Plasmodium falciparum PF3D7_0918300, Eukaryotic translation initiation factor 3 subunit F, putative

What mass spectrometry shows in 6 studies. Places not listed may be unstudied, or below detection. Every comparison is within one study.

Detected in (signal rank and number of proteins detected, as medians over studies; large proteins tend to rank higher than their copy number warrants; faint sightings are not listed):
• asexual blood stage (Plasmodium falciparum with Homo sapiens): #350 of 5900 (1 study)
• cultured cells: #300 of 3500 (3 studies, 220 to 590)
• cultured cells (Plasmodium falciparum with Homo sapiens): #470 of 2600 (1 study)
• gametocytes: #1100 of 4300 (1 study)
• stage V gametocytes: #1400 of 2300 (1 study)